**Candida albicans TOR1 – Serine/threonine-protein kinase TOR**

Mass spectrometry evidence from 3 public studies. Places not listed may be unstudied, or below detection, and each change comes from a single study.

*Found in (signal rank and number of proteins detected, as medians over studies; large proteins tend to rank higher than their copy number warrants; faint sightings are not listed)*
- cultured cells — #1900 of 4300 (1 study)
- bone marrow-derived macrophages (Mus musculus with Candida albicans) — #6300 of 9300 (1 study)

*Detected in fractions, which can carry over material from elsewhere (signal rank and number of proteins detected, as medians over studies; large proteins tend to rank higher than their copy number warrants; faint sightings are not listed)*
- cultured cells, mitochondria — #320 of 2000 (1 study)